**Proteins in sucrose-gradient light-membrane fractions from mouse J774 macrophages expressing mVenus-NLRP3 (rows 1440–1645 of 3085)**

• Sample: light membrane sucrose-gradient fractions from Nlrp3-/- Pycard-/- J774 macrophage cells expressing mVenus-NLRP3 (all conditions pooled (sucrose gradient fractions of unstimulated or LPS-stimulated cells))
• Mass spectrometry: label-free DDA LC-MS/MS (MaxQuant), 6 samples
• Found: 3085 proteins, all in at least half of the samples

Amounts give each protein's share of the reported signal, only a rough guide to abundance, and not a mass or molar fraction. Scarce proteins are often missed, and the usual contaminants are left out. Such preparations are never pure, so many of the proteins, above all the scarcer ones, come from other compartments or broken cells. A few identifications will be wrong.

Protein OS-9 (Os9): 44 ppm, found in 3 of 6, annotated in: endoplasmic reticulum; DNA replication licensing factor MCM6 (Mcm6): 44 ppm, annotated in: nucleus and chromosome; Mitochondrial carrier homolog 2 (Mtch2): 44 ppm, found in 5 of 6, annotated in: mitochondrion; Cyclin-dependent kinase 7 (Cdk7): 44 ppm, found in 3 of 6, annotated in: nucleus and cytoplasm; THO complex subunit 2 (Thoc2): 44 ppm, found in 5 of 6, annotated in: nucleus and cytoplasm; Protein disulfide isomerase Creld2 (Creld2): 43 ppm, found in 4 of 6, annotated in: endoplasmic reticulum; Polymerase delta-interacting protein 3 (Poldip3): 43 ppm, annotated in: nucleus and cytoplasm; Double-strand break repair protein MRE11 (Mre11): 43 ppm, found in 4 of 6, annotated in: nucleus and chromosome; Ubiquitin-conjugating enzyme E2 G2 (Ube2g2): 43 ppm, found in 5 of 6, annotated in: endoplasmic reticulum and lipid droplet; Glutamine amidotransferase-like class 1 domain-containing protein 1 (Gatd1): 43 ppm, found in 4 of 6, annotated in: secreted and early endosome; Trafficking protein particle complex subunit 11 (Trappc11): 43 ppm, found in 4 of 6, annotated in: Golgi; Polyribonucleotide nucleotidyltransferase 1, mitochondrial (Pnpt1): 43 ppm, found in 3 of 6, annotated in: cytoplasm and mitochondrion; Pre-mRNA-splicing regulator WTAP (Wtap): 43 ppm, found in 3 of 6, annotated in: nucleus and nucleoplasm; Thymocyte nuclear protein 1 (Thyn1): 43 ppm, found in 3 of 6, annotated in: nucleus; Unconventional myosin-Va (Myo5a): 43 ppm, found in 4 of 6; Thioredoxin (Txn): 43 ppm, found in 5 of 6, annotated in: nucleus and cytoplasm; Nonsense-mediated mRNA decay factor SMG9 (Smg9): 43 ppm, found in 3 of 6; Transmembrane emp24 domain-containing protein 3 (Tmed3): 43 ppm, found in 3 of 6, annotated in: endoplasmic reticulum and Golgi; Derlin-1 (Derl1): 42 ppm, found in 5 of 6, annotated in: endoplasmic reticulum.
Glutamate-rich WD repeat-containing protein 1 (Grwd1): 42 ppm, found in 5 of 6, annotated in: nucleus and nucleolus; Cleavage and polyadenylation specificity factor subunit 6 (Cpsf6): 42 ppm, found in 3 of 6, annotated in: nucleus and nucleoplasm; Transcription elongation factor SPT6 (Supt6h): 42 ppm, found in 4 of 6, annotated in: nucleus; Integrator complex subunit 1 (Ints1): 42 ppm, found in 3 of 6, annotated in: nucleus; S-phase kinase-associated protein 1 (Skp1): 42 ppm; Ral GTPase-activating protein subunit alpha-2 (Ralgapa2): 42 ppm, found in 3 of 6, annotated in: cytoplasm; CCR4-NOT transcription complex subunit 7 (Cnot7): 42 ppm, found in 4 of 6, annotated in: nucleus and cytoplasm; Integrator complex subunit 2 (Ints2): 42 ppm, found in 4 of 6, annotated in: nucleus and cytoplasm; Dehydrogenase/reductase SDR family member 7 (Dhrs7): 42 ppm, found in 3 of 6, annotated in: endoplasmic reticulum; Tripartite motif-containing protein 3 (Trim3): 42 ppm, found in 3 of 6, annotated in: cytoplasm and early endosome; cAMP-dependent protein kinase type II-alpha regulatory subunit (Prkar2a): 42 ppm, annotated in: cytoplasm and cell membrane; Plexin domain-containing protein 1 (Plxdc1): 42 ppm, annotated in: cell membrane and cell junction; 17S U2 SnRNP complex component HTATSF1 (Htatsf1): 42 ppm, found in 3 of 6, annotated in: nucleus and chromosome; Lysosome membrane protein 2 (Scarb2): 42 ppm, annotated in: lysosome; Protein 4.1 (Epb41): 42 ppm, found in 5 of 6, annotated in: nucleus and cytoplasm; DNA mismatch repair protein Msh6 (Msh6): 42 ppm, found in 4 of 6, annotated in: nucleus and chromosome; Serine/threonine-protein kinase MRCK beta (Cdc42bpb): 42 ppm, found in 4 of 6, annotated in: cytoplasm and cell membrane; Ataxin-10 (Atxn10): 42 ppm, annotated in: cytoplasm and perinuclear region; Interferon-induced 35 kDa protein homolog (Ifi35): 42 ppm, found in 4 of 6, annotated in: cytoplasm and nucleus.
Kinesin-like protein KIFC1 (Kifc1): 42 ppm, found in 3 of 6, annotated in: nucleus and cytoplasm; Phosphoglycerate mutase 1 (Pgam1): 42 ppm; AP-1 complex subunit mu-1 (Ap1m1): 42 ppm, annotated in: Golgi and cytoplasmic vesicle; BRCA2 and CDKN1A-interacting protein (Bccip): 42 ppm, found in 3 of 6, annotated in: nucleus and cytoplasm; DNA/RNA-binding protein KIN17 (Kin): 42 ppm, found in 3 of 6, annotated in: nucleus and cytoplasm; Dynein light chain Tctex-type 1 (Dynlt1): 41 ppm, found in 5 of 6, annotated in: Golgi and cytoplasm; Misshapen-like kinase 1 (Mink1): 41 ppm, annotated in: cytoplasm and postsynaptic density; X-ray repair cross-complementing protein 5 (Xrcc5): 41 ppm, annotated in: nucleus and nucleolus; Plastin-3 (Pls3): 41 ppm, found in 5 of 6, annotated in: cytoplasm; Negative elongation factor B (Nelfb): 41 ppm, annotated in: nucleus; Ubiquilin-1 (Ubqln1): 41 ppm, annotated in: nucleus and cytoplasm; Heat shock 70 kDa protein 13 (Hspa13): 41 ppm, found in 3 of 6, annotated in: microsome and endoplasmic reticulum; Clathrin light chain B (Cltb): 41 ppm, found in 4 of 6, annotated in: cytoplasmic vesicle membrane and membrane; Interferon-inducible protein AIM2 (Aim2): 41 ppm, found in 3 of 6, annotated in: cytoplasm and inflammasome; Proteasome subunit beta type-4 (Psmb4): 40 ppm, found in 3 of 6, annotated in: cytoplasm and nucleus; RNA 3'-terminal phosphate cyclase (RtcA): 40 ppm, found in 3 of 6, annotated in: nucleus and nucleoplasm; 3-hydroxyacyl-CoA dehydrogenase type-2 (Hsd17b10): 40 ppm, found in 4 of 6, annotated in: mitochondrion; Serine/threonine-protein kinase 10 (Stk10): 40 ppm, annotated in: cell membrane; Exocyst complex component 5 (Exoc5): 40 ppm, annotated in: cytoplasm and midbody.
Ras-related protein Rap-2b (Rap2b): 40 ppm, annotated in: recycling endosome membrane; Acetyl-CoA carboxylase 1 (Acaca): 40 ppm, annotated in: cytoplasm and cytosol; Rho-related GTP-binding protein RhoG (Rhog): 40 ppm, annotated in: cell membrane; CLIP-associating protein 1 (Clasp1): 40 ppm, found in 5 of 6, annotated in: cytoplasm and cytoskeleton; Kinetochore protein Spc24 (Spc24): 40 ppm, annotated in: nucleus and chromosome; Zinc transporter 7 (Slc30a7): 40 ppm, found in 4 of 6, annotated in: Golgi and cytoplasmic vesicle; Torsin-1A (Tor1a): 40 ppm, found in 4 of 6, annotated in: endoplasmic reticulum and nucleus; WD repeat-containing protein 43 (Wdr43): 40 ppm, annotated in: nucleus and nucleolus; DAZ-associated protein 1 (Dazap1): 40 ppm, found in 3 of 6, annotated in: cytoplasm and nucleus; Multidrug resistance-associated protein 1 (Abcc1): 40 ppm, annotated in: cell membrane and basolateral cell membrane; Large proline-rich protein BAG6 (Bag6): 40 ppm, annotated in: cytoplasm and cytosol; CCR4-NOT transcription complex subunit 11 (Cnot11): 40 ppm, found in 5 of 6, annotated in: cytoplasm and nucleus; Gem (Nuclear organelle) associated protein 4 (Gemin4): 40 ppm; Complement C1q subcomponent subunit B (C1qb): 39 ppm, found in 4 of 6, annotated in: secreted and cell surface; Monofunctional C1-tetrahydrofolate synthase, mitochondrial (Mthfd1l): 39 ppm, annotated in: mitochondrion; COMM domain-containing protein 2 (Commd2): 39 ppm, annotated in: cytoplasm; Glycosylated lysosomal membrane protein (Glmp): 39 ppm, annotated in: lysosome; Trafficking protein particle complex 8 (Trappc8): 39 ppm, found in 3 of 6; Serine/arginine repetitive matrix protein 1 (Srrm1): 39 ppm, found in 3 of 6, annotated in: nucleus.
Rho GTPase-activating protein 1 (Arhgap1): 39 ppm, annotated in: cytoplasm; RUS family member 1 (Rusf1): 39 ppm, found in 5 of 6, annotated in: membrane; Sister chromatid cohesion protein PDS5 homolog B (Pds5b): 39 ppm, found in 3 of 6, annotated in: nucleus; Mediator of RNA polymerase II transcription subunit 14 (Med14): 39 ppm, found in 3 of 6, annotated in: nucleus; U3 small nucleolar RNA-associated protein 4 homolog (Utp4): 39 ppm, annotated in: nucleus and nucleolus; A-kinase anchor protein 13 (Akap13): 39 ppm, found in 3 of 6, annotated in: cytoplasm and cytosol; Actin-related protein 2/3 complex subunit 5-like protein (Arpc5l): 39 ppm, annotated in: cytoplasm and cytoskeleton; SWI/SNF-related matrix-associated actin-dependent regulator of chromatin subfamily A member 4 (Smarca4): 39 ppm, annotated in: nucleus; General transcription factor II-I (Gtf2i): 39 ppm, found in 3 of 6, annotated in: cytoplasm and nucleus; FUN14 domain-containing protein 2 (Fundc2): 39 ppm, found in 4 of 6, annotated in: mitochondrion and nucleus; Annexin A11 (Anxa11): 39 ppm, annotated in: cytoplasm and melanosome; Renin receptor (Atp6ap2): 39 ppm, found in 4 of 6, annotated in: endoplasmic reticulum and lysosome; Wings apart-like protein homolog (Wapl): 39 ppm, found in 3 of 6, annotated in: nucleus and chromosome; Dihydrolipoyllysine-residue acetyltransferase component of pyruvate dehydrogenase complex, mitochondrial (Dlat): 38 ppm, found in 5 of 6, annotated in: mitochondrion; RNA-binding protein 10 (Rbm10): 38 ppm, found in 4 of 6, annotated in: nucleus; Nuclear valosin-containing protein-like (Nvl): 38 ppm, found in 3 of 6, annotated in: nucleus and nucleolus; Platelet factor 4 (Pf4): 38 ppm, annotated in: secreted; Apoptosis-inducing factor 1, mitochondrial (Aifm1): 38 ppm, found in 4 of 6, annotated in: mitochondrion and cytoplasm; WD repeat- and FYVE domain-containing protein 4 (Wdfy4): 38 ppm, annotated in: early endosome and endoplasmic reticulum.
Serine/threonine-protein kinase RIO1 (Riok1): 38 ppm, found in 3 of 6, annotated in: cytoplasm and cytosol; ATP-dependent 6-phosphofructokinase, platelet type (Pfkp): 38 ppm, annotated in: cytoplasm; Protein GPR107 (Gpr107): 38 ppm, annotated in: cell membrane and Golgi; U6 snRNA-associated Sm-like protein LSm8 (Lsm8): 38 ppm, found in 5 of 6, annotated in: nucleus; Isocitrate dehydrogenase [NAD] subunit alpha, mitochondrial (Idh3a): 38 ppm, found in 4 of 6, annotated in: mitochondrion; Lysocardiolipin acyltransferase 1 (Lclat1): 38 ppm, found in 3 of 6, annotated in: endoplasmic reticulum; Integrator complex subunit 13 (IntS13): 38 ppm, found in 3 of 6, annotated in: nucleus and cytoplasm; General transcription and DNA repair factor IIH helicase/translocase subunit XPB (Ercc3): 38 ppm, found in 3 of 6, annotated in: nucleus; Exosome complex component RRP45 (Exosc9): 38 ppm, found in 4 of 6, annotated in: cytoplasm and nucleus; Coronin-2A (Coro2a): 37 ppm, found in 3 of 6; 1-acyl-sn-glycerol-3-phosphate acyltransferase delta (Agpat4): 37 ppm, found in 3 of 6, annotated in: endoplasmic reticulum; COP9 signalosome complex subunit 6 (Cops6): 37 ppm, annotated in: cytoplasm and nucleus; 3-keto-steroid reductase/17-beta-hydroxysteroid dehydrogenase 7 (Hsd17b7): 37 ppm, found in 5 of 6, annotated in: endoplasmic reticulum; Vesicle-associated membrane protein 7 (Vamp7): 37 ppm, annotated in: cytoplasmic vesicle and secretory vesicle membrane; Dual specificity protein kinase CLK3 (Clk3): 37 ppm, found in 3 of 6, annotated in: nucleus and cytoplasm; Selenoprotein F (Selenof): 37 ppm, found in 4 of 6, annotated in: endoplasmic reticulum; Unconventional myosin-Ie (Myo1e): 37 ppm, found in 5 of 6, annotated in: cytoplasm and cell junction; Sentrin-specific protease 3 (Senp3): 37 ppm, found in 5 of 6, annotated in: nucleus and nucleolus; Peroxisomal trans-2-enoyl-CoA reductase (Pecr): 37 ppm, found in 3 of 6, annotated in: peroxisome.
AP-3 complex subunit mu-1 (Ap3m1): 37 ppm, annotated in: Golgi and cytoplasmic vesicle membrane; 60S ribosomal export protein NMD3 (Nmd3): 37 ppm, found in 5 of 6, annotated in: cytoplasm and nucleus; Thioredoxin domain-containing protein 15 (Txndc15): 37 ppm, found in 4 of 6, annotated in: cell projection and cilium membrane; DnaJ homolog subfamily B member 12 (Dnajb12): 37 ppm, found in 3 of 6, annotated in: endoplasmic reticulum and nucleus; NHP2-like protein 1 (Snu13): 37 ppm, annotated in: nucleus and nucleolus; Multiple coagulation factor deficiency protein 2 homolog (Mcfd2): 37 ppm, found in 5 of 6, annotated in: endoplasmic reticulum and Golgi; T-complex protein 1 subunit zeta-2 (Cct6b): 37 ppm, found in 3 of 6, annotated in: cytoplasm; Nucleoside diphosphate kinase 3 (Nme3): 37 ppm, found in 5 of 6, annotated in: mitochondrion and cytoplasm; Vacuolar protein sorting-associated protein 41 homolog (Vps41): 37 ppm, annotated in: endosome membrane and late endosome membrane; DNA polymerase epsilon catalytic subunit A (Pole): 37 ppm, found in 4 of 6, annotated in: nucleus; eIF-2-alpha kinase GCN2 (Eif2ak4): 37 ppm, found in 3 of 6, annotated in: cytoplasm; Guanine nucleotide-binding protein G(I)/G(S)/G(O) subunit gamma-2 (Gng2): 37 ppm, annotated in: cell membrane; Transmembrane protein 87A (Tmem87a): 37 ppm, found in 3 of 6, annotated in: cell membrane and Golgi; Rho GDP-dissociation inhibitor 2 (Arhgdib): 37 ppm, annotated in: cytoplasm and cytosol; COMM domain-containing protein 9 (Commd9): 37 ppm, found in 5 of 6, annotated in: nucleus and cytoplasmic vesicle; Rabankyrin-5 (Ankfy1): 37 ppm, annotated in: cytoplasm and endosome membrane; Exocyst complex component 2 (Exoc2): 37 ppm, annotated in: midbody and midbody ring; Ribonuclease P protein subunit p40 (Rpp40): 37 ppm, found in 3 of 6, annotated in: nucleus and nucleolus; COP9 signalosome complex subunit 3 (Cops3): 37 ppm, annotated in: cytoplasm and nucleus.
Exosome complex component RRP43 (Exosc8): 37 ppm, found in 3 of 6, annotated in: cytoplasm and nucleus; WD repeat-containing protein 3 (Wdr3): 37 ppm, found in 5 of 6, annotated in: nucleus and nucleolus; Ras-related protein Rab-4B (Rab4b): 37 ppm, annotated in: cell membrane and early endosome membrane; Apoptotic chromatin condensation inducer in the nucleus (Acin1): 37 ppm, found in 3 of 6, annotated in: nucleus and nucleoplasm; Importin subunit alpha-4 (Kpna3): 37 ppm, annotated in: cytoplasm and nucleus; TYRO protein tyrosine kinase-binding protein (Tyrobp): 36 ppm, annotated in: cell membrane; Plexin-A1 (Plxna1): 36 ppm, found in 5 of 6, annotated in: cell membrane; Lathosterol oxidase (Sc5d): 36 ppm, found in 3 of 6, annotated in: endoplasmic reticulum; DNA mismatch repair protein Msh2 (Msh2): 36 ppm, found in 5 of 6, annotated in: nucleus and chromosome; Protein jagunal homolog 1 (Jagn1): 36 ppm, found in 3 of 6, annotated in: endoplasmic reticulum; Lon protease homolog 2, peroxisomal (Lonp2): 36 ppm, found in 3 of 6, annotated in: peroxisome; Membrane-bound acylglycerophosphatidylinositol O-acyltransferase MBOAT7 (Mboat7): 36 ppm, annotated in: endoplasmic reticulum; Very long chain fatty acid elongase 1 (Elovl1): 36 ppm, found in 3 of 6, annotated in: endoplasmic reticulum; tRNA methyltransferase 10 homolog A (Trmt10a): 36 ppm, found in 3 of 6, annotated in: nucleus and nucleolus; Annexin A7 (Anxa7): 36 ppm; Rab GDP dissociation inhibitor beta (Gdi2): 36 ppm, annotated in: cytoplasm and membrane; Proteasome activator complex subunit 1 (Psme1): 36 ppm; Transmembrane protein 135 (Tmem135): 36 ppm, found in 3 of 6, annotated in: mitochondrion and peroxisome; E3 ubiquitin-protein ligase Hakai (Cbll1): 35 ppm, found in 4 of 6, annotated in: nucleus and nucleoplasm.
GDP-Man:Man(3)GlcNAc(2)-PP-Dol alpha-1,2-mannosyltransferase (Alg11): 35 ppm, found in 3 of 6, annotated in: endoplasmic reticulum; Ribose-phosphate pyrophosphokinase 1 (Prps1): 35 ppm, found in 3 of 6; Adaptin ear-binding coat-associated protein 2 (Necap2): 35 ppm, annotated in: cytoplasmic vesicle and clathrin-coated vesicle membrane; Pleckstrin (Plek): 35 ppm; E3 ubiquitin-protein ligase ZNF598 (Znf598): 35 ppm, found in 3 of 6, annotated in: cytoplasm and cytosol; Transcription termination factor 2 (Ttf2): 35 ppm, annotated in: cytoplasm and nucleus; Toll-like receptor 7 (Tlr7): 35 ppm, found in 4 of 6, annotated in: endosome membrane and endoplasmic reticulum; Dehydrogenase/reductase SDR family member 1 (Dhrs1): 35 ppm, found in 3 of 6, annotated in: endoplasmic reticulum; Proteasome subunit beta type-6 (Psmb6): 35 ppm, found in 4 of 6, annotated in: cytoplasm and nucleus; Protein YIF1A (Yif1a): 35 ppm, found in 4 of 6, annotated in: endoplasmic reticulum and Golgi; Mitochondrial import inner membrane translocase subunit TIM50 (Timm50): 35 ppm, found in 4 of 6, annotated in: mitochondrion; Nuclear pore complex protein Nup88 (Nup88): 35 ppm, found in 5 of 6, annotated in: nucleus and nuclear pore complex; Large neutral amino acids transporter small subunit 2 (Slc7a8): 35 ppm, annotated in: cell membrane and basolateral cell membrane; 3-beta-hydroxysteroid-Delta(8),Delta(7)-isomerase (Ebp): 35 ppm, found in 4 of 6, annotated in: endoplasmic reticulum and nucleus; Electrogenic aspartate/glutamate antiporter SLC25A13, mitochondrial (Slc25a13): 35 ppm, found in 3 of 6, annotated in: mitochondrion; Ubiquitin thioesterase OTUB1 (Otub1): 35 ppm, annotated in: cytoplasm; Cyclin-K (Ccnk): 35 ppm, found in 3 of 6, annotated in: nucleus; GATOR2 complex protein MIOS (Mios): 35 ppm, found in 3 of 6, annotated in: lysosome; PCI domain-containing protein 2 (Pcid2): 35 ppm, found in 3 of 6, annotated in: cytoplasm and nucleus.
Gamma-tubulin complex component 6 (Tubgcp6): 34 ppm, found in 3 of 6, annotated in: cytoplasm and cytoskeleton; Leucine-rich repeat and calponin homology domain-containing protein 4 (Lrch4): 34 ppm, annotated in: cell membrane; Maspardin (Spg21): 34 ppm, annotated in: cytoplasm; Mortality factor 4-like protein 1 (Morf4l1): 34 ppm, found in 3 of 6, annotated in: nucleus; Very long chain fatty acid elongase 5 (Elovl5): 34 ppm, found in 3 of 6, annotated in: endoplasmic reticulum and cell projection; S-adenosyl-L-methionine-dependent tRNA 4-demethylwyosine synthase TYW1 (Tyw1): 34 ppm, found in 3 of 6; Extracellular serine/threonine protein kinase FAM20C (Fam20c): 34 ppm, annotated in: Golgi and secreted; Phosphoribosyl pyrophosphate synthase-associated protein 1 (Prpsap1): 34 ppm, found in 3 of 6; Activating signal cointegrator 1 complex subunit 1 (Ascc1): 34 ppm, found in 3 of 6, annotated in: nucleus; Ubiquitin-conjugating enzyme E2 variant 1 (Ube2v1): 34 ppm, found in 5 of 6, annotated in: nucleus; Solute carrier family 15 member 3 (Slc15a3): 34 ppm, annotated in: lysosome and endosome membrane; Protein kish-A (Tmem167a): 34 ppm, found in 5 of 6, annotated in: Golgi; Tyrosine-protein kinase Tec (Tec): 34 ppm, found in 3 of 6, annotated in: cytoplasm and cell membrane; Polypyrimidine tract-binding protein 2 (Ptbp2): 34 ppm, found in 3 of 6, annotated in: nucleus; Centromere-associated protein E (Cenpe): 34 ppm, found in 5 of 6, annotated in: cytoplasm and cytoskeleton; Actin-related protein 10 (Actr10): 34 ppm, found in 3 of 6, annotated in: cytoplasm and cytoskeleton; DmX-like protein 1 (Dmxl1): 33 ppm; Low-density lipoprotein receptor (Ldlr): 33 ppm, annotated in: cell membrane and membrane; Protein PALS2 (Pals2): 33 ppm, annotated in: membrane.
Bridge-like lipid transfer protein family member 2 (Bltp2): 33 ppm, found in 4 of 6, annotated in: cell membrane and endoplasmic reticulum; Cyclin-dependent kinase 11B (Cdk11b): 33 ppm, found in 3 of 6; Anaphase-promoting complex subunit 1 (Anapc1): 33 ppm, found in 3 of 6; Exosome complex component CSL4 (Exosc1): 33 ppm, found in 3 of 6, annotated in: nucleus and nucleolus; DENN domain-containing protein 10 (Dennd10): 33 ppm, found in 5 of 6, annotated in: late endosome; Histone acetyltransferase type B catalytic subunit (Hat1): 33 ppm, annotated in: nucleus and mitochondrion; Protein lin-7 homolog C (Lin7c): 33 ppm, found in 5 of 6, annotated in: cell membrane and basolateral cell membrane; Nuclear transcription factor, X-box binding-like 1 (Nfxl1): 33 ppm, found in 4 of 6; ATP-dependent RNA helicase DDX19A (Ddx19a): 33 ppm, annotated in: cytoplasm and nucleus; Tetratricopeptide repeat domain 13 (Ttc13): 33 ppm, found in 3 of 6; Collectin-12 (Colec12): 32 ppm, found in 4 of 6, annotated in: membrane; Solute carrier family 35 member E1 (Slc35e1): 32 ppm, found in 3 of 6, annotated in: membrane; Replication protein A 14 kDa subunit (Rpa3): 32 ppm, annotated in: nucleus; CKLF-like MARVEL transmembrane domain-containing protein 7 (Cmtm7): 32 ppm, annotated in: membrane; Zinc finger CCCH domain-containing protein 11A (Zc3h11a): 32 ppm, found in 3 of 6, annotated in: nucleus; Sarcoplasmic/endoplasmic reticulum calcium ATPase regulator ARLN (Arln): 32 ppm, found in 5 of 6, annotated in: endoplasmic reticulum.